BRR1, Pre-mRNA-splicing factor BRR1 in Saccharomyces cerevisiae

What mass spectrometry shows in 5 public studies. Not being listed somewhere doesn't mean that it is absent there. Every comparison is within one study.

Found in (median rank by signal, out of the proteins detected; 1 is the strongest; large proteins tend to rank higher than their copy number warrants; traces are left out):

• cultured cells: #2500 of 4000 (4 studies, 1600 to 2900)

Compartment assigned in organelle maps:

• nucleus: yeast cells

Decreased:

• rrp6 deletion vs wild type, both naive [Saccharomyces cerevisiae BY4741 rrp6 deletion cells vs Saccharomyces cerevisiae BY4741 wild-type cells]: 2.3x (n=4)
• 2 ug/ml tunicamycin (3 h) vs untreated [whole-cell homogenate of Saccharomyces cerevisiae (strain SSY122) cells grown in SCD medium]: 2.9x (n=3)